## Cytochrome c oxidase subunit (COX6B2), Sus scrofa

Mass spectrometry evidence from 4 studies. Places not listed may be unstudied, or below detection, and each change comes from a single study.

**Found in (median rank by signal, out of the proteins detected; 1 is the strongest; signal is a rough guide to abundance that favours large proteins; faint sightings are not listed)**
* sperm	#76 of 1700 (1 study)
* sperm	#140 of 1500 (2 studies, 59 to 230)
* pancreatic ductal organoids	#3000 of 8300 (1 study)